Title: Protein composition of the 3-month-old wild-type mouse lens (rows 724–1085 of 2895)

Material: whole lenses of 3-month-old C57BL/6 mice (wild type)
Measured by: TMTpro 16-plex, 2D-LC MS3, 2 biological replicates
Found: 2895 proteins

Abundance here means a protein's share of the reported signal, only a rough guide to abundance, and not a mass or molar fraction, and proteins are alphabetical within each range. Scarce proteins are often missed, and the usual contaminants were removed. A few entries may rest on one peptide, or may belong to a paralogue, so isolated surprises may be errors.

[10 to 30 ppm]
Aak1 (AP2-associated protein kinase 1) [Q3UHJ0]; Abcf1 (ATP-binding cassette sub-family F member 1) [Q6P542]; Ablim1 (Actin-binding LIM protein 1) [Q8K4G5]; Acat2 (Acetyl-CoA acetyltransferase, cytosolic) [Q8CAY6]; Aco1 (Cytoplasmic aconitate hydratase) [P28271]; Aco2 (Aconitate hydratase, mitochondrial) [Q99KI0]; Acp1 (Low molecular weight phosphotyrosine protein phosphatase) [Q9D358]; Acyp2 (Acylphosphatase-2) [P56375]; Adi1 (Acireductone dioxygenase) [Q99JT9]; Agl (Glycogen debranching enzyme) [F8VPN4].
Aimp2 (Aminoacyl tRNA synthase complex-interacting multifunctional protein 2) [Q8R010]; Ak2 (Adenylate kinase 2, mitochondrial) [Q9WTP6]; Akr7a2 (Aflatoxin B1 aldehyde reductase member 2) [Q8CG76]; Akt1 (RAC-alpha serine/threonine-protein kinase) [P31750]; Alad (Delta-aminolevulinic acid dehydratase) [P10518]; Aldh2 (Aldehyde dehydrogenase, mitochondrial) [P47738]; Ank3 (Ankyrin-3) [G5E8K5]; Ap1m1 (AP-1 complex subunit mu-1) [P35585]; Ap2a2 (AP-2 complex subunit alpha-2) [P17427]; Ap3d1 (AP-3 complex subunit delta-1) [O54774].
Apex1 (DNA repair nuclease/redox regulator APEX1) [P28352]; Api5 (Apoptosis inhibitor 5) [O35841]; Aqp5 (Aquaporin-5) [Q9WTY4]; Arf5 (ADP-ribosylation factor 5) [P84084]; Arf6 (ADP-ribosylation factor 6) [P62331]; Arl2 (ADP-ribosylation factor-like protein 2) [Q9D0J4]; Arl6 (ADP-ribosylation factor-like protein 6) [O88848]; Arpc5 (Actin-related protein 2/3 complex subunit 5) [Q9CPW4]; Aspscr1 (Tether containing UBX domain for GLUT4) [Q8VBT9]; Atg3 (Ubiquitin-like-conjugating enzyme ATG3) [Q9CPX6].
Atp13a1 (Endoplasmic reticulum transmembrane helix translocase) [Q9EPE9]; Atp1b1 (Sodium/potassium-transporting ATPase subunit beta-1) [P14094]; Atp1b3 (Sodium/potassium-transporting ATPase subunit beta-3) [P97370]; Atp5f1c (ATP synthase F(1) complex subunit gamma, mitochondrial) [Q91VR2]; Atp5mk (ATP synthase F(0) complex subunit k, mitochondrial) [Q78IK2]; Atp6v1c1 (V-type proton ATPase subunit C 1) [Q9Z1G3]; Atp6v1h (V-type proton ATPase subunit H) [Q8BVE3]; B3gnt5 (Lactosylceramide 1,3-N-acetyl-beta-D-glucosaminyltransferase) [Q8BGY6]; Bcap31 (B-cell receptor-associated protein 31) [Q61335]; Cad (Multifunctional protein CAD) [B2RQC6].
Cald1 (Caldesmon 1) [E9QA15]; Capns1 (Calpain small subunit 1) [O88456]; Capza2 (F-actin-capping protein subunit alpha-2) [P47754]; Cavin1 (Caveolae-associated protein 1) [O54724]; Cbx3 (Chromobox protein homolog 3) [P23198]; Celf1 (CUGBP Elav-like family member 1) [P28659]; Ckap4 (Cytoskeleton-associated protein 4) [Q8BMK4]; Clic1 (Chloride intracellular channel protein 1) [Q9Z1Q5]; Cmpk1 (UMP-CMP kinase) [Q9DBP5]; Cnrip1 (CB1 cannabinoid receptor-interacting protein 1) [Q5M8N0].
Copg1 (Coatomer subunit gamma-1) [Q9QZE5]; Copg2 (Coatomer subunit gamma-2) [Q9QXK3]; Cops8 (COP9 signalosome complex subunit 8) [Q8VBV7]; Crk (Adapter molecule crk) [Q64010]; Cs (Citrate synthase, mitochondrial) [Q9CZU6]; Csde1 (Cold shock domain-containing protein E1) [Q91W50]; Csk (Tyrosine-protein kinase CSK) [P41241]; Csnk2a2 (Casein kinase II subunit alpha') [O54833]; Csnk2b (Casein kinase II subunit beta) [P67871]; Cstb (Cystatin-B) [Q62426].
Ctnnd2 (Catenin delta-2) [O35927]; Ctps1 (CTP synthase 1) [P70698]; Ctsd (Cathepsin D) [P18242]; Cul2 (Cullin-2) [Q9D4H8]; Cyfip1 (Cytoplasmic FMR1-interacting protein 1) [Q7TMB8]; Cyfip2 (Cytoplasmic FMR1-interacting protein 2) [Q5SQX6]; Dctn3 (Dynactin subunit 3) [Q9Z0Y1]; Dctn4 (Dynactin subunit 4) [Q8CBY8]; Ddah1 (N(G),N(G)-dimethylarginine dimethylaminohydrolase 1) [Q9CWS0]; Ddah2 (Putative hydrolase DDAH2) [Q99LD8].
Ddx17 (Probable ATP-dependent RNA helicase DDX17) [Q501J6]; Ddx39b (Spliceosome RNA helicase Ddx39b) [Q9Z1N5]; Ddx3x (ATP-dependent RNA helicase DDX3X) [Q62167]; Ddx5 (Probable ATP-dependent RNA helicase DDX5) [Q61656]; Dhx15 (ATP-dependent RNA helicase DHX15) [O35286]; Dhx9 (ATP-dependent RNA helicase A) [O70133]; Dis3l2 (DIS3-like exonuclease 2) [Q8CI75]; Dnaja1 (DnaJ homolog subfamily A member 1) [P63037]; Dnajb1 (DnaJ homolog subfamily B member 1) [Q9QYJ3]; Dnajb2 (DnaJ homolog subfamily B member 2) [Q9QYI5].
Dnajc7 (DnaJ homolog subfamily C member 7) [Q9QYI3]; Dnm2 (Dynamin-2) [P39054]; Dock5 (Dedicator of cytokinesis protein 5) [B2RY04]; Dpp8 (Dipeptidyl peptidase 8) [Q80YA7]; Dpysl3 (Dihydropyrimidinase-related protein 3) [Q62188]; Dpysl5 (Dihydropyrimidinase-related protein 5) [Q9EQF6]; Drg2 (Developmentally-regulated GTP-binding protein 2) [Q9QXB9]; Dsp (Desmoplakin) [E9Q557]; Dtd2 (D-aminoacyl-tRNA deacylase 2) [Q8BHA3]; Dusp3 (Dual specificity protein phosphatase 3) [Q9D7X3].
Dync1i1 (Cytoplasmic dynein 1 intermediate chain 1) [O88485]; Dync1i2 (Cytoplasmic dynein 1 intermediate chain 2) [O88487]; Dync1li2 (Cytoplasmic dynein 1 light intermediate chain 2) [Q6PDL0]; Eci1 (Enoyl-CoA delta isomerase 1, mitochondrial) [P42125]; Efhd2 (EF-hand domain-containing protein D2) [Q9D8Y0]; Eftud2 (116 kDa U5 small nuclear ribonucleoprotein component) [O08810]; Ehd1 (EH domain-containing protein 1) [Q9WVK4]; Eif1 (Eukaryotic translation initiation factor 1) [P48024]; Eif2b1 (Translation initiation factor eIF2B subunit alpha) [Q99LC8]; Eif4a3 (Eukaryotic initiation factor 4A-III) [Q91VC3].
Eif4b (Eukaryotic translation initiation factor 4B) [Q8BGD9]; Eif4g3 (Eukaryotic translation initiation factor 4 gamma 3) [Q80XI3]; Elp1 (Elongator complex protein 1) [Q7TT37]; Emc1 (ER membrane protein complex subunit 1) [Q8C7X2]; Emc8 (ER membrane protein complex subunit 8) [O70378]; Eri3 (ERI1 exoribonuclease 3) [Q8C460]; Etfa (Electron transfer flavoprotein subunit alpha, mitochondrial) [Q99LC5]; Etfb (Electron transfer flavoprotein subunit beta) [Q9DCW4]; Fbl (rRNA 2'-O-methyltransferase fibrillarin) [P35550]; Fermt2 (Fermitin family homolog 2) [Q8CIB5].
Fis1 (Mitochondrial fission 1 protein) [Q9CQ92]; Fkbp1a (Peptidyl-prolyl cis-trans isomerase FKBP1A) [P26883]; Fkbp2 (Peptidyl-prolyl cis-trans isomerase FKBP2) [P45878]; Fn1 (Fibronectin) [P11276]; Fnta (Protein farnesyltransferase/geranylgeranyltransferase type-1 subunit alpha) [Q61239]; Fscn1 (Fascin) [Q61553]; Fubp1 (Far upstream element-binding protein 1) [Q91WJ8]; Fxr1 (RNA-binding protein FXR1) [Q61584]; G3bp2 (Ras GTPase-activating protein-binding protein 2) [P97379]; Gabarapl1 (Gamma-aminobutyric acid receptor-associated protein-like 1) [Q8R3R8].
Galk1 (Galactokinase) [Q9R0N0]; Gfus (GDP-L-fucose synthase) [P23591]; Glg1 (Golgi apparatus protein 1) [Q61543]; Gls (Glutaminase kidney isoform, mitochondrial) [D3Z7P3]; Glud1 (Glutamate dehydrogenase 1, mitochondrial) [P26443]; Gnb2 (Guanine nucleotide-binding protein G(I)/G(S)/G(T) subunit beta-2) [P62880]; Gnl1 (Guanine nucleotide-binding protein-like 1) [P36916]; Gnpda2 (Glucosamine-6-phosphate deaminase 2) [Q9CRC9]; Got1 (Aspartate aminotransferase, cytoplasmic) [P05201]; Gsr (Glutathione reductase, mitochondrial) [P47791].
Gstm6 (Glutathione S-transferase Mu 6) [O35660]; Gsto1 (Glutathione S-transferase omega-1) [O09131]; Gtpbp1 (GTP-binding protein 1) [O08582]; Gys1 (Glycogen [starch] synthase, muscle) [Q9Z1E4]; H2ac20 (Histone H2A type 2-C) [Q64523]; H2bc21 (Histone H2B type 2-E) [Q64524]; H3-5 (Histone H3.3C) [P02301]; Hadh (Hydroxyacyl-coenzyme A dehydrogenase, mitochondrial) [Q61425]; Hadha (Trifunctional enzyme subunit alpha, mitochondrial) [Q8BMS1]; Hadhb (Trifunctional enzyme subunit beta, mitochondrial) [Q99JY0].
Hagh (Hydroxyacylglutathione hydrolase, mitochondrial) [Q99KB8]; Hbs1l (HBS1-like protein) [Q69ZS7]; Hdgf (Hepatoma-derived growth factor) [P51859]; Hdlbp (Vigilin) [Q8VDJ3]; Hebp2 (Heme-binding protein 2) [Q9WU63]; Hip1 (Huntingtin-interacting protein 1) [Q8VD75]; Hlcs (Biotin--protein ligase) [Q920N2]; Hmga1 (High mobility group protein HMG-I/HMG-Y) [P17095]; Hmgb1 (High mobility group protein B1) [P63158]; Hmgb2 (High mobility group protein B2) [P30681].
Hmgb3 (High mobility group protein B3) [O54879]; Hnrnpa1 (Heterogeneous nuclear ribonucleoprotein A1) [P49312]; Hnrnpa3 (Heterogeneous nuclear ribonucleoprotein A3) [Q8BG05]; Hsd17b4 (Peroxisomal multifunctional enzyme type 2) [P51660]; Hsdl2 (Hydroxysteroid dehydrogenase-like protein 2) [Q2TPA8]; Hspbp1 (Hsp70-binding protein 1) [Q99P31]; Hsph1 (Heat shock protein 105 kDa) [Q61699]; Huwe1 (E3 ubiquitin-protein ligase HUWE1) [Q7TMY8]; Hyou1 (Hypoxia up-regulated protein 1) [Q9JKR6]; Igbp1 (Immunoglobulin-binding protein 1) [Q61249].
Igfbp7 (Insulin-like growth factor-binding protein 7) [Q61581]; Ilf2 (Interleukin enhancer-binding factor 2) [Q9CXY6]; Ilk (Scaffold protein ILK) [O55222]; Immt (MICOS complex subunit Mic60) [Q8CAQ8]; Impa1 (Inositol monophosphatase 1) [O55023]; Ipo8 (Importin-8) [Q7TMY7]; Ipo9 (Importin-9) [Q91YE6]; Ist1 (IST1 homolog) [Q9CX00]; Itgb1 (Integrin beta-1) [P09055]; Kctd12 (BTB/POZ domain-containing protein KCTD12) [Q6WVG3].
Kpna3 (Importin subunit alpha-4) [O35344]; Lama1 (Laminin subunit alpha-1) [P19137]; Lamb1 (Laminin subunit beta-1) [P02469]; Lamc1 (Laminin subunit gamma-1) [P02468]; Larp1 (La-related protein 1) [Q6ZQ58]; Lasp1 (LIM and SH3 domain protein 1) [Q61792]; Ldhb (L-lactate dehydrogenase B chain) [P16125]; Lima1 (LIM domain and actin-binding protein 1) [Q9ERG0]; Lrpprc (Leucine-rich PPR motif-containing protein, mitochondrial) [Q6PB66]; Lsamp (Limbic system-associated membrane protein) [Q8BLK3].
Lypla1 (Acyl-protein thioesterase 1) [P97823]; Lypla2 (Acyl-protein thioesterase 2) [Q9WTL7]; Lyz2 (Lysozyme C-2) [P08905]; Maged1 (Melanoma-associated antigen D1) [Q9QYH6]; Man2c1 (Alpha-mannosidase 2C1) [Q91W89]; Map1b (Microtubule-associated protein 1B) [P14873]; Map2k1 (Dual specificity mitogen-activated protein kinase kinase 1) [P31938]; Map2k2 (Dual specificity mitogen-activated protein kinase kinase 2) [Q63932]; Matr3 (Matrin-3) [Q8K310]; Metap2 (Methionine aminopeptidase 2) [O08663].
Mlec (Malectin) [Q6ZQI3]; Mob1b (MOB kinase activator 1B) [Q8BPB0]; Mpst (3-mercaptopyruvate sulfurtransferase) [Q99J99]; Mthfd1 (C-1-tetrahydrofolate synthase, cytoplasmic) [Q922D8]; Mthfd1l (Monofunctional C1-tetrahydrofolate synthase, mitochondrial) [Q3V3R1]; Mtmr9 (Myotubularin-related protein 9) [Q9Z2D0]; Mtor (Serine/threonine-protein kinase mTOR) [Q9JLN9]; Mtpn (Myotrophin) [P62774]; Mydgf (Myeloid-derived growth factor) [Q9CPT4]; Ndufa4 (Cytochrome c oxidase subunit NDUFA4) [Q62425].
Ndufa9 (NADH dehydrogenase [ubiquinone] 1 alpha subcomplex subunit 9, mitochondrial) [Q9DC69]; Ndufc2 (NADH dehydrogenase [ubiquinone] 1 subunit C2) [Q9CQ54]; Necap2 (Adaptin ear-binding coat-associated protein 2) [Q9D1J1]; Nedd8 (Ubiquitin-like protein NEDD8) [P29595]; Nhlrc2 (NHL repeat-containing protein 2) [Q8BZW8]; Nisch (Nischarin) [Q80TM9]; Nop58 (Nucleolar protein 58) [Q6DFW4]; Nploc4 (Nuclear protein localization protein 4 homolog) [P60670]; Npm1 (Nucleophosmin) [Q61937]; Nrdc (Nardilysin) [Q8BHG1].
Nsf (Vesicle-fusing ATPase) [P46460]; Nt5dc2 (5'-nucleotidase domain containing 2) [A0A2I3BR81]; Nudt2 (Bis(5'-nucleosyl)-tetraphosphatase [asymmetrical]) [P56380]; Nudt21 (Cleavage and polyadenylation specificity factor subunit 5) [Q9CQF3]; Nup93 (Nuclear pore complex protein Nup93) [Q8BJ71]; Ogdh (2-oxoglutarate dehydrogenase complex component E1) [Q60597]; P4ha1 (Prolyl 4-hydroxylase subunit alpha-1) [Q60715]; Palm (Paralemmin-1) [Q9Z0P4]; Pals2 (Protein PALS2) [Q9JLB0]; Pcyox1 (Prenylcysteine oxidase 1) [Q9CQF9].
Pdcd10 (Programmed cell death protein 10) [Q8VE70]; Pdcd5 (Programmed cell death protein 5) [P56812]; Pde6d (Retinal rod rhodopsin-sensitive cGMP 3',5'-cyclic phosphodiesterase subunit delta) [O55057]; Pdlim5 (PDZ and LIM domain protein 5) [Q8CI51]; Pelo (Protein pelota homolog) [Q80X73]; Pepd (Xaa-Pro dipeptidase) [Q11136]; Pfdn2 (Prefoldin subunit 2) [O70591]; Pgm3 (Phosphoacetylglucosamine mutase) [Q9CYR6]; Phb2 (Prohibitin-2) [O35129]; Pin1 (Peptidyl-prolyl cis-trans isomerase NIMA-interacting 1) [Q9QUR7].
Pip5kl1 (Phosphatidylinositol 4-phosphate 5-kinase-like protein 1) [Q6U7H8]; Pitpnb (Phosphatidylinositol transfer protein beta isoform) [P53811]; Pls3 (Plastin-3) [Q99K51]; Ppcs (Phosphopantothenate--cysteine ligase) [Q8VDG5]; Ppip5k2 (Inositol hexakisphosphate and diphosphoinositol-pentakisphosphate kinase 2) [Q6ZQB6]; Ppl (Periplakin) [Q9R269]; Ppme1 (Protein phosphatase methylesterase 1) [Q8BVQ5]; Ppp1ca (Serine/threonine-protein phosphatase PP1-alpha catalytic subunit) [P62137]; Ppp1cb (Serine/threonine-protein phosphatase PP1-beta catalytic subunit) [P62141]; Ppp2ca (Serine/threonine-protein phosphatase 2A catalytic subunit alpha isoform) [P63330].
Ppp5c (Serine/threonine-protein phosphatase 5) [Q60676]; Ppp6c (Serine/threonine-protein phosphatase 6 catalytic subunit) [Q9CQR6]; Prelid1 (PRELI domain-containing protein 1, mitochondrial) [Q8R107]; Prkaa2 (5'-AMP-activated protein kinase catalytic subunit alpha-2) [Q8BRK8]; Prkag1 (5'-AMP-activated protein kinase subunit gamma-1) [O54950]; Prkcd (Protein kinase C delta type) [P28867]; Prpf8 (Pre-mRNA-processing-splicing factor 8) [Q99PV0]; Psmb6 (Proteasome subunit beta type-6) [Q60692]; Psmd4 (26S proteasome non-ATPase regulatory subunit 4) [O35226]; Psmd9 (26S proteasome non-ATPase regulatory subunit 9) [Q9CR00].
Psme2 (Proteasome activator complex subunit 2) [P97372]; Ptges3 (Prostaglandin E synthase 3) [Q9R0Q7]; Purb (Transcriptional regulator protein Pur-beta) [O35295]; Pycr3 (Pyrroline-5-carboxylate reductase 3) [Q9DCC4]; QNG1 (Queuosine 5'-phosphate N-glycosylase/hydrolase) [G3X8U3]; Rab18 (Ras-related protein Rab-18) [P35293]; Rab35 (Ras-related protein Rab-35) [Q6PHN9]; Rab5a (Ras-related protein Rab-5A) [Q9CQD1]; Rab5c (Ras-related protein Rab-5C) [P35278]; Rab6a (Ras-related protein Rab-6A) [P35279].
Rangap1 (Ran GTPase-activating protein 1) [P46061]; Rap1gds1 (Rap1 GTPase-GDP dissociation stimulator 1) [E9Q912]; Rbbp4 (Histone-binding protein RBBP4) [Q60972]; Rbm24 (RNA-binding protein 24) [D3Z4I3]; Rcn1 (Reticulocalbin-1) [Q05186]; Rheb (GTP-binding protein Rheb) [Q921J2]; Rilpl1 (RILP-like protein 1) [Q9JJC6]; Rpl22 (Large ribosomal subunit protein eL22) [P67984]; Rpl29 (Large ribosomal subunit protein eL29) [P47915]; Rpl34 (Large ribosomal subunit protein eL34) [Q9D1R9].
Rpl35 (Large ribosomal subunit protein uL29) [Q6ZWV7]; Rpl36 (Large ribosomal subunit protein eL36) [P47964]; Rpn2 (Dolichyl-diphosphooligosaccharide--protein glycosyltransferase subunit 2) [Q9DBG6]; Rps21 (Small ribosomal subunit protein eS21) [Q9CQR2]; Rps26 (Small ribosomal subunit protein eS26) [P62855]; Rps27l (Small ribosomal subunit protein eS27-like) [Q6ZWY3]; Rps28 (Small ribosomal subunit protein eS28) [P62858]; Rps29 (Small ribosomal subunit protein uS14) [P62274]; Rras2 (Ras-related protein R-Ras2) [P62071]; Rrbp1 (Ribosome-binding protein 1) [Q99PL5].
Rsu1 (Ras suppressor protein 1) [Q01730]; RTRAF (RNA transcription, translation and transport factor protein) [Q9CQE8]; Rufy3 (Protein RUFY3) [Q9D394]; Ruvbl1 (RuvB-like 1) [P60122]; Ruvbl2 (RuvB-like 2) [Q9WTM5]; S100a11 (Protein S100-A11) [P50543]; Sar1b (Small COPII coat GTPase SAR1B) [Q9CQC9]; Scfd1 (Sec1 family domain-containing protein 1) [Q8BRF7]; Scp2 (Sterol carrier protein 2) [P32020]; Scrn2 (Secernin-2) [Q8VCA8].
Sdha (Succinate dehydrogenase [ubiquinone] flavoprotein subunit, mitochondrial) [Q8K2B3]; Sec13 (Protein SEC13 homolog) [Q9D1M0]; Sec23a (Protein transport protein Sec23A) [Q01405]; Sec23ip (SEC23-interacting protein) [Q6NZC7]; Sec31a (Protein transport protein Sec31A) [Q3UPL0]; Septin9 (Septin-9) [Q80UG5]; Sesn1 (Sestrin-1) [P58006]; Sf3b2 (Splicing factor 3B subunit 2) [Q3UJB0]; Sf3b3 (Splicing factor 3B subunit 3) [Q921M3]; Sfpq (Splicing factor, proline- and glutamine-rich) [Q8VIJ6].
Sh3glb1 (Endophilin-B1) [Q9JK48]; Sh3glb2 (Endophilin-B2) [Q8R3V5]; Shc1 (SHC-transforming protein 1) [P98083]; Sirt2 (NAD-dependent protein deacetylase sirtuin-2) [Q8VDQ8]; Skp1 (S-phase kinase-associated protein 1) [Q9WTX5]; Slc25a11 (Mitochondrial 2-oxoglutarate/malate carrier protein) [Q9CR62]; Snrnp200 (U5 small nuclear ribonucleoprotein 200 kDa helicase) [Q6P4T2]; Snu13 (NHP2-like protein 1) [Q9D0T1]; Snx18 (Sorting nexin-18) [Q91ZR2]; Sod2 (Superoxide dismutase [Mn], mitochondrial) [P09671].
Sord (Sorbitol dehydrogenase) [Q64442]; Spart (Spartin) [Q8R1X6]; Srp72 (Signal recognition particle subunit SRP72) [F8VQC1]; Stambpl1 (AMSH-like protease) [Q76N33]; Stk38 (Serine/threonine-protein kinase 38) [Q91VJ4]; Stk39 (STE20/SPS1-related proline-alanine-rich protein kinase) [Q9Z1W9]; Stub1 (E3 ubiquitin-protein ligase CHIP) [Q9WUD1]; Supt5h (Transcription elongation factor SPT5) [O55201]; Tagln2 (Transgelin-2) [Q9WVA4]; Tbc1d17 (TBC1 domain family member 17) [Q8BYH7].
Tecr (Very-long-chain enoyl-CoA reductase) [Q9CY27]; Tefm (Transcription elongation factor, mitochondrial) [Q5SSK3]; Tfg (TFG protein) [Q9Z1A1]; Tmed7 (Transmembrane p24 trafficking protein 7) [D3YZZ5]; Tnfaip8 (Tumor necrosis factor alpha-induced protein 8) [Q921Z5]; Tnpo1 (Transportin-1) [Q8BFY9]; Tnpo2 (Transportin-2) [Q99LG2]; Top2b (DNA topoisomerase 2-beta) [Q64511]; Tpd52 (Tumor protein D52) [Q62393]; Tpm2 (Tropomyosin beta chain) [P58774].
Tpm4 (Tropomyosin alpha-4 chain) [Q6IRU2]; Trappc3 (Trafficking protein particle complex subunit 3) [O55013]; Trappc4 (Trafficking protein particle complex subunit 4) [Q9ES56]; Tsg101 (Tumor susceptibility gene 101 protein) [Q61187]; Tsnax (Translin-associated protein X) [Q9QZE7]; Tst (Thiosulfate sulfurtransferase) [P52196]; Ttll12 (Tubulin--tyrosine ligase-like protein 12) [Q3UDE2]; Txndc12 (Thioredoxin domain-containing protein 12) [Q9CQU0]; Txnl1 (Thioredoxin-like protein 1) [Q8CDN6]; Txnl4a (Thioredoxin-like protein 4A) [P83877].
Txnrd1 (Thioredoxin reductase 1, cytoplasmic) [Q9JMH6]; Uba5 (Ubiquitin-like modifier-activating enzyme 5) [Q8VE47]; Uba6 (Ubiquitin-like modifier-activating enzyme 6) [Q8C7R4]; Ube2m (NEDD8-conjugating enzyme Ubc12) [P61082]; Uggt1 (UDP-glucose:glycoprotein glucosyltransferase 1) [Q6P5E4]; Umps (Uridine 5'-monophosphate synthase) [P13439]; Upf1 (Regulator of nonsense transcripts 1) [Q9EPU0]; Uqcrc2 (Cytochrome b-c1 complex subunit 2, mitochondrial) [Q9DB77]; Usp10 (Ubiquitin carboxyl-terminal hydrolase 10) [P52479]; Usp14 (Ubiquitin carboxyl-terminal hydrolase 14) [Q9JMA1].
Usp4 (Ubiquitin carboxyl-terminal hydrolase 4) [P35123]; Vapa (Vesicle-associated membrane protein-associated protein A) [Q9WV55]; Vbp1 (Prefoldin subunit 3) [P61759]; Vdac3 (Non-selective voltage-gated ion channel VDAC3) [Q60931]; Vps25 (Vacuolar protein-sorting-associated protein 25) [Q9CQ80]; Washc4 (WASH complex subunit 4) [Q3UMB9]; Wdr77 (Methylosome protein WDR77) [Q99J09]; Wipi1 (WD repeat domain phosphoinositide-interacting protein 1) [Q8R3E3]; Ykt6 (Synaptobrevin homolog YKT6) [Q9CQW1]; Ywhab (14-3-3 protein beta/alpha) [Q9CQV8].
Zbtb8os (Protein archease) [Q505B7]; Zyx (Zyxin) [Q62523].